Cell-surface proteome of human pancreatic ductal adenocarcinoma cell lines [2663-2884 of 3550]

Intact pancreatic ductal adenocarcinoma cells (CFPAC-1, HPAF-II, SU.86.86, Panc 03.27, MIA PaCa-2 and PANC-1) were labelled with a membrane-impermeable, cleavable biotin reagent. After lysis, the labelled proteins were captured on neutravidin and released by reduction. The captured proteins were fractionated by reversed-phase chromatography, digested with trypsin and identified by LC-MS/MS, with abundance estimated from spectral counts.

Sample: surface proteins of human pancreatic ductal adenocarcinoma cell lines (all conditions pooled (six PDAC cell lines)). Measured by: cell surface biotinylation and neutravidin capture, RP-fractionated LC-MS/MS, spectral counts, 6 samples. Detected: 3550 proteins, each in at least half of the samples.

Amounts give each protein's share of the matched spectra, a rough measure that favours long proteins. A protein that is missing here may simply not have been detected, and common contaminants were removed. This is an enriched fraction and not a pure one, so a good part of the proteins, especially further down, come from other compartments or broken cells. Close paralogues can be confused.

gene name,protein name,abundance (ppm),detected in,usual location
CMC1,COX assembly mitochondrial protein homolog,27,4/6,mitochondrion
ANTXR2,Anthrax toxin receptor 2,27,4/6,cell membrane and endoplasmic reticulum
RFC2,Replication factor C subunit 2,27,5/6,nucleus
TERF2IP,Telomeric repeat-binding factor 2-interacting protein 1,26,4/6,nucleus and cytoplasm
COPS6,COP9 signalosome complex subunit 6,26,4/6,nucleus and cytoplasm
EXOC7,Exocyst complex component 7,26,5/6,cytoplasm and cytosol
NGFR,Tumor necrosis factor receptor superfamily member 16,26,3/6,cell membrane and cytoplasm
MCFD2,Multiple coagulation factor deficiency protein 2,26,5/6,endoplasmic reticulum and Golgi
LACTB2,Endoribonuclease LACTB2,26,4/6,mitochondrion
RBP1,Retinol-binding protein 1,26,4/6,cytoplasm and lipid droplet
AARS2,"Alanine--tRNA ligase, mitochondrial",26,6/6,mitochondrion
CEACAM1,Cell adhesion molecule CEACAM1,26,3/6,cell membrane and lateral cell membrane
SCPEP1,Retinoid-inducible serine carboxypeptidase,26,5/6,secreted
VMA21,Vacuolar ATPase assembly integral membrane protein VMA21,26,5/6,endoplasmic reticulum and cytoplasmic vesicle
NDRG3,Protein NDRG3,26,4/6,
TMEM70,"Transmembrane protein 70, mitochondrial",26,4/6,mitochondrion
CMTM6,CKLF-like MARVEL transmembrane domain-containing protein 6,26,4/6,cell membrane and early endosome membrane
BCAS1,Breast carcinoma-amplified sequence 1,26,3/6,cytoplasm
CBR3,Carbonyl reductase [NADPH] 3,26,4/6,cytoplasm
LIMD1,LIM domain-containing protein 1,26,4/6,cytoplasm and nucleus
ANKRD22,Ankyrin repeat domain-containing protein 22,26,4/6,
GNA13,Guanine nucleotide-binding protein subunit alpha-13,26,5/6,cell membrane and melanosome
GPALPP1,GPALPP motifs-containing protein 1,26,5/6,
INO80C,INO80 complex subunit C,26,4/6,nucleus
PEX16,Peroxisomal membrane protein PEX16,26,5/6,peroxisome
SELENOF,Selenoprotein F,26,5/6,endoplasmic reticulum
THOC2,THO complex subunit 2,26,3/6,nucleus and cytoplasm
IRS1,Insulin receptor substrate 1,26,3/6,cytoplasm and nucleus
LPCAT3,Lysophospholipid acyltransferase 5,26,4/6,endoplasmic reticulum
MKKS,"Isoform of Q9NPJ1, Alternative protein MKKS",26,5/6,
EIF4G3,Eukaryotic translation initiation factor 4 gamma 3,26,6/6,
NOP10,H/ACA ribonucleoprotein complex subunit 3,26,5/6,nucleus and nucleolus
WDR18,WD repeat-containing protein 18,25,3/6,nucleus and nucleolus
RAC2,Ras-related C3 botulinum toxin substrate 2,25,4/6,cytoplasm
TLN2,Talin-2,25,4/6,cytoplasm and cell junction
FN3K,Fructosamine-3-kinase,25,4/6,
OSBPL3,Oxysterol-binding protein-related protein 3,25,3/6,endoplasmic reticulum and cytoplasm
LARP4B,La-related protein 4B,25,6/6,cytoplasm and cytosol
OARD1,ADP-ribose glycohydrolase OARD1,25,4/6,nucleus and nucleoplasm
GPX8,Probable glutathione peroxidase 8,25,4/6,membrane
BCAT1,"Branched-chain-amino-acid aminotransferase, cytosolic",25,3/6,cytoplasm
SCRIB,Protein scribble homolog,25,5/6,cell membrane and cell junction
COX7A2L,"Cytochrome c oxidase subunit 7A2-like, mitochondrial",25,5/6,mitochondrion
DFFA,DNA fragmentation factor subunit alpha,25,5/6,cytoplasm
S100A2,Protein S100-A2,25,4/6,
SLC35F6,Solute carrier family 35 member F6,25,5/6,mitochondrion and lysosome
TRAFD1,TRAF-type zinc finger domain-containing protein 1,25,5/6,
DR1,Protein Dr1,25,5/6,nucleus
RRP12,RRP12-like protein,25,5/6,nucleus and nucleolus
PSPH,Phosphoserine phosphatase,25,4/6,cytoplasm and cytosol
GDF15,Growth/differentiation factor 15,25,4/6,secreted
VTI1A,Vesicle transport through interaction with t-SNAREs homolog 1A,25,4/6,cytoplasmic vesicle and Golgi
AFF4,AF4/FMR2 family member 4,25,4/6,nucleus and chromosome
PACSIN3,Protein kinase C and casein kinase substrate in neurons protein 3,25,6/6,cytoplasm and cell membrane
SMPD2,Sphingomyelin phosphodiesterase 2,25,5/6,cell membrane
OSTF1,Osteoclast-stimulating factor 1,25,3/6,cytoplasm
NUP160,Nuclear pore complex protein Nup160,25,3/6,nucleus and nuclear pore complex
KITLG,Kit ligand,25,3/6,cell membrane and cytoplasm
BOD1L1,Biorientation of chromosomes in cell division protein 1-like 1,25,4/6,chromosome
GOLGA3,Golgin subfamily A member 3,25,4/6,cytoplasm and Golgi
RHBDF2,Inactive rhomboid protein 2,25,5/6,endoplasmic reticulum and cell membrane
MRPL11,Large ribosomal subunit protein uL11m,25,5/6,mitochondrion
CNOT10,CCR4-NOT transcription complex subunit 10,25,5/6,cytoplasm and nucleus
ERBIN,Erbin,25,5/6,cell junction and hemidesmosome
PLEKHA5,Pleckstrin homology domain-containing family A member 5,25,4/6,cytoplasm
TMEM259,Membralin,25,4/6,endoplasmic reticulum
FOXF1,Forkhead box protein F1,25,5/6,nucleus
PIGT,GPI-anchor transamidase component PIGT,25,5/6,endoplasmic reticulum
TSPAN14,Tetraspanin-14,25,4/6,cell membrane
GAR1,H/ACA ribonucleoprotein complex subunit 1,25,4/6,nucleus and nucleolus
AUP1,Lipid droplet-regulating VLDL assembly factor AUP1,25,3/6,endoplasmic reticulum and lipid droplet
KDM1A,Lysine-specific histone demethylase 1A,25,3/6,nucleus and chromosome
KYAT3,Kynurenine--oxoglutarate transaminase 3,25,3/6,
PAXX,Protein PAXX,24,5/6,nucleus and chromosome
RRP9,U3 small nucleolar RNA-interacting protein 2,24,5/6,nucleus and nucleolus
PLXNA3,Plexin-A3,24,3/6,cell membrane
PTPRA,Receptor-type tyrosine-protein phosphatase alpha,24,3/6,cell membrane and cell junction
RAB12,Ras-related protein Rab-12,24,3/6,recycling endosome membrane and lysosome
AIDA,"Axin interactor, dorsalization-associated protein",24,5/6,
MRPS10,Small ribosomal subunit protein uS10m,24,5/6,mitochondrion
NEK9,Serine/threonine-protein kinase Nek9,24,3/6,cytoplasm and nucleus
H2AC21,Histone H2A type 2-B,24,3/6,nucleus and chromosome
DCTPP1,dCTP pyrophosphatase 1,24,4/6,mitochondrion and nucleus
ABCB10,"ATP-binding cassette sub-family B member 10, mitochondrial",24,3/6,mitochondrion
OCC1,Overexpressed in colon carcinoma 1 protein,24,4/6,
KIAA2013,Uncharacterized protein KIAA2013,24,5/6,membrane
UBXN7,UBX domain-containing protein 7,24,5/6,nucleus
ASCC2,Activating signal cointegrator 1 complex subunit 2,24,4/6,nucleus
POLR1E,DNA-directed RNA polymerase I subunit RPA49,24,4/6,nucleus and nucleolus
RRM2B,Ribonucleoside-diphosphate reductase subunit M2 B,24,5/6,cytoplasm and nucleus
APOO,MICOS complex subunit MIC26,24,4/6,mitochondrion and secreted
QSOX2,Sulfhydryl oxidase 2,24,4/6,membrane and secreted
PEX11B,Peroxisomal membrane protein 11B,24,5/6,peroxisome
YAP1,Transcriptional coactivator YAP1,24,3/6,cytoplasm and nucleus
VTA1,Vacuolar protein sorting-associated protein VTA1 homolog,24,3/6,cytoplasm and endosome membrane
PPP1R12C,Protein phosphatase 1 regulatory subunit 12C,24,3/6,cytoplasm and cytoskeleton
CBSL,Cystathionine beta-synthase-like protein,24,3/6,
CIB1,Calcium and integrin-binding protein 1,24,4/6,membrane and cell membrane
RBBP6,E3 ubiquitin-protein ligase RBBP6,24,4/6,nucleus and nucleolus
GNAI1,Guanine nucleotide-binding protein G(i) subunit alpha-1,24,3/6,nucleus and cytoplasm
MRPL19,Large ribosomal subunit protein bL19m,24,5/6,mitochondrion
ZNF326,DBIRD complex subunit ZNF326,24,5/6,nucleus
IGBP1,Immunoglobulin-binding protein 1,24,4/6,cytoplasm
FLAD1,FAD synthase,24,4/6,mitochondrion and cytoplasm
ACO1,Cytoplasmic aconitate hydratase,24,4/6,cytoplasm and cytosol
C6orf120,UPF0669 protein C6orf120,24,6/6,secreted
POLR2D,DNA-directed RNA polymerase II subunit RPB4,24,5/6,nucleus
PC,"Pyruvate carboxylase, mitochondrial",24,4/6,mitochondrion
SMARCE1,SWI/SNF-related matrix-associated actin-dependent regulator of chromatin subfamily E member 1,24,4/6,nucleus
TPRKB,EKC/KEOPS complex subunit TPRKB,24,4/6,cytoplasm and cytosol
MRPL14,Large ribosomal subunit protein uL14m,24,4/6,mitochondrion
VAMP3,Vesicle-associated membrane protein 3,24,3/6,early endosome membrane and recycling endosome membrane
UQCRFS1P1,Putative cytochrome b-c1 complex subunit Rieske-like protein 1,24,6/6,membrane
HTRA1,Serine protease HTRA1,24,5/6,cell membrane and secreted
QDPR,Dihydropteridine reductase,24,4/6,
TMED4,Transmembrane emp24 domain-containing protein 4,24,6/6,endoplasmic reticulum
TRIM47,E3 ubiquitin-protein ligase TRIM47,24,5/6,cytoplasm and nucleus
RELL1,RELT-like protein 1,24,3/6,cell membrane
MYRF,Myelin regulatory factor,24,4/6,endoplasmic reticulum and nucleus
ESRP1,Epithelial splicing regulatory protein 1,24,4/6,nucleus
DST,Dystonin,24,5/6,cytoplasm and cytoskeleton
PPP1R21,Protein phosphatase 1 regulatory subunit 21,23,4/6,early endosome
AAMDC,Mth938 domain-containing protein,23,5/6,cytoplasm
CACHD1,VWFA and cache domain-containing protein 1,23,3/6,membrane
VRK1,Serine/threonine-protein kinase VRK1,23,3/6,nucleus and cytoplasm
RIF1,Telomere-associated protein RIF1,23,3/6,nucleus and chromosome
MCMBP,Mini-chromosome maintenance complex-binding protein,23,3/6,nucleus
TMLHE,"Trimethyllysine dioxygenase, mitochondrial",23,3/6,mitochondrion
METTL15,12S rRNA N(4)-cytidine methyltransferase METTL15,23,5/6,mitochondrion
LARP4,La-related protein 4,23,5/6,cytoplasm and stress granule
CAV1,Caveolin-1,23,3/6,Golgi and cell membrane
BCS1L,Mitochondrial chaperone BCS1,23,3/6,mitochondrion
NIBAN1,Protein Niban 1,23,3/6,cytoplasm and membrane
NTN4,Netrin-4,23,5/6,secreted and extracellular space
TANK,TRAF family member-associated NF-kappa-B activator,23,5/6,cytoplasm
UBE3C,Ubiquitin-protein ligase E3C,23,4/6,
PRSS1,Serine protease 1,23,4/6,secreted and extracellular space
PPIL3,Peptidyl-prolyl cis-trans isomerase-like 3,23,5/6,
DDTL,D-dopachrome decarboxylase-like protein,23,4/6,cytoplasm
SRSF3,Serine/arginine-rich splicing factor 3,23,3/6,nucleus and cytoplasm
TMC4,Voltage-gated chloride channel TMC4,23,4/6,membrane
XPA,DNA repair protein complementing XP-A cells,23,4/6,nucleus
MFN1,Mitofusin-1,23,4/6,mitochondrion and cytoplasm
MSH6,DNA mismatch repair protein Msh6,23,5/6,nucleus and chromosome
NSMCE3,Non-structural maintenance of chromosomes element 3 homolog,23,5/6,cytoplasm and nucleus
PLBD1,Phospholipase B-like 1,23,4/6,lysosome
DIDO1,Death-inducer obliterator 1,23,3/6,cytoplasm and nucleus
STX16,Syntaxin-16,23,4/6,Golgi and cytoplasm
RABGGTB,Geranylgeranyl transferase type-2 subunit beta,23,5/6,
GATD1,Glutamine amidotransferase-like class 1 domain-containing protein 1,23,5/6,secreted and early endosome
FAM117B,Protein FAM117B,23,5/6,
CELSR1,Cadherin EGF LAG seven-pass G-type receptor 1,23,4/6,cell membrane
TARS2,"Threonine--tRNA ligase, mitochondrial",23,3/6,mitochondrion
ATAD3A,ATPase family AAA domain-containing protein 3A,23,3/6,mitochondrion
COMMD2,COMM domain-containing protein 2,23,4/6,cytoplasm
CTSL,Procathepsin L,23,5/6,lysosome and apical cell membrane
DCTN5,Dynactin subunit 5,23,3/6,cytoplasm and cytoskeleton
RCOR3,REST corepressor 3,23,4/6,nucleus
LSM6,U6 snRNA-associated Sm-like protein LSm6,23,4/6,cytoplasm and nucleus
NPC2,NPC intracellular cholesterol transporter 2,23,4/6,secreted and endoplasmic reticulum
EBAG9,Receptor-binding cancer antigen expressed on SiSo cells,23,4/6,Golgi
RAB4B,Ras-related protein Rab-4B,23,4/6,cell membrane and early endosome membrane
UTP6,U3 small nucleolar RNA-associated protein 6 homolog,23,5/6,nucleus and nucleolus
CCNB1,G2/mitotic-specific cyclin-B1,23,4/6,cytoplasm and nucleus
PSMB10,Proteasome subunit beta type-10,23,5/6,cytoplasm and nucleus
STEEP1,STING ER exit protein,23,3/6,cytoplasm and endoplasmic reticulum
PRKAB1,5'-AMP-activated protein kinase subunit beta-1,23,3/6,
MRPL38,Large ribosomal subunit protein mL38,23,4/6,mitochondrion
MVB12A,Multivesicular body subunit 12A,23,4/6,cytoplasm and nucleus
CLASP1,CLIP-associating protein 1,22,3/6,cytoplasm and cytoskeleton
XRN2,5'-3' exoribonuclease 2,22,5/6,nucleus and nucleolus
SPRYD4,SPRY domain-containing protein 4,22,5/6,
KIFBP,KIF-binding protein,22,5/6,cytoplasm and cytoskeleton
CPPED1,Serine/threonine-protein phosphatase CPPED1,22,3/6,cytoplasm
PAXBP1,PAX3- and PAX7-binding protein 1,22,5/6,nucleus
SPTLC2,Serine palmitoyltransferase 2,22,6/6,endoplasmic reticulum
NLN,"Neurolysin, mitochondrial",22,3/6,mitochondrion and cytoplasm
MDK,Midkine,22,3/6,secreted
RHBDD2,Rhomboid domain-containing protein 2,22,6/6,Golgi
DDX18,ATP-dependent RNA helicase DDX18,22,5/6,nucleus and nucleolus
ITPK1,Inositol-tetrakisphosphate 1-kinase,22,3/6,
ATE1,Arginyl-tRNA--protein transferase 1,22,3/6,nucleus and cytoplasm
EDC4,Enhancer of mRNA-decapping protein 4,22,5/6,cytoplasm and p-body
MORF4L1,Mortality factor 4-like protein 1,22,5/6,nucleus
PKP2,Plakophilin-2,22,4/6,nucleus and cell junction
SRPX2,Sushi repeat-containing protein SRPX2,22,4/6,secreted and cytoplasm
VEZT,Vezatin,22,5/6,cell membrane and cell projection
TOMM40,Mitochondrial import receptor subunit TOM40 homolog,22,6/6,mitochondrion
SNX12,Sorting nexin-12,22,5/6,membrane
SYNE2,Nesprin-2,22,5/6,nucleus and sarcoplasmic reticulum membrane
CYBC1,Cytochrome b-245 chaperone 1,22,4/6,endoplasmic reticulum
PARN,Poly(A)-specific ribonuclease PARN,22,4/6,nucleus and cytoplasm
KRI1,Protein KRI1 homolog,22,4/6,
MBD2,Methyl-CpG-binding domain protein 2,22,5/6,nucleus and chromosome
TFPI2,Tissue factor pathway inhibitor 2,22,3/6,secreted
PDCD2L,Programmed cell death protein 2-like,22,4/6,
NDUFB7,NADH dehydrogenase [ubiquinone] 1 beta subcomplex subunit 7,22,4/6,mitochondrion
CPVL,Probable serine carboxypeptidase CPVL,22,3/6,
PTPRU,Receptor-type tyrosine-protein phosphatase U,22,4/6,cell junction and cell membrane
STK3,Serine/threonine-protein kinase 3,22,4/6,cytoplasm and nucleus
POLR1A,DNA-directed RNA polymerase I subunit RPA1,22,4/6,nucleus and nucleolus
ABCC3,ATP-binding cassette sub-family C member 3,22,3/6,basolateral cell membrane and basal cell membrane
YIF1B,Protein YIF1B,22,4/6,endoplasmic reticulum and Golgi
CDK2,Cyclin-dependent kinase 2,22,4/6,cytoplasm and cytoskeleton
SDHAF3,"Succinate dehydrogenase assembly factor 3, mitochondrial",21,4/6,mitochondrion
PPP6R1,Serine/threonine-protein phosphatase 6 regulatory subunit 1,21,5/6,cytoplasm
ABCF3,ATP-binding cassette sub-family F member 3,21,4/6,
CASP6,Caspase-6,21,4/6,cytoplasm and nucleus
PPAN,Suppressor of SWI4 1 homolog,21,4/6,nucleus and nucleolus
NECAP2,Adaptin ear-binding coat-associated protein 2,21,5/6,cytoplasmic vesicle and clathrin-coated vesicle membrane
NIF3L1,NIF3-like protein 1,21,3/6,cytoplasm and nucleus
HERC4,Probable E3 ubiquitin-protein ligase HERC4,21,4/6,cytoplasm and cytosol
RIN1,Ras and Rab interactor 1,21,4/6,cytoplasm and membrane
ALDH5A1,"Succinate-semialdehyde dehydrogenase, mitochondrial",21,4/6,mitochondrion
PPAT,Amidophosphoribosyltransferase,21,5/6,
ITPRID2,Protein ITPRID2,21,5/6,cytoplasm
VPS50,Syndetin,21,3/6,recycling endosome and membrane
TSEN34,tRNA-splicing endonuclease subunit Sen34,21,3/6,nucleus and nucleolus
U2SURP,U2 snRNP-associated SURP motif-containing protein,21,3/6,nucleus
TBC1D2B,TBC1 domain family member 2B,21,4/6,early endosome
AP3D1,AP-3 complex subunit delta-1,21,4/6,cytoplasm and Golgi
MICOS13,MICOS complex subunit MIC13,21,4/6,mitochondrion